**XP_003483226.1 (mitochondrial carnitine/acylcarnitine carrier protein), Sus scrofa**

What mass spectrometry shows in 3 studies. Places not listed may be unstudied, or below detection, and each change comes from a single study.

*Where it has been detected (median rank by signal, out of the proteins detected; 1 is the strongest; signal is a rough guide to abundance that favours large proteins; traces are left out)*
- heart; no. 1100 of 1700 (1 study)
- skeletal muscle (thigh); no. 1200 of 1700 (1 study)
- muscle satellite cells; no. 1700 of 2700 (1 study)

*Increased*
- satellite cells isolated from skeletal muscle of 3-day-old pigs and expanded in culture | differentiated vs proliferating, DMD | 1.8× (n=4)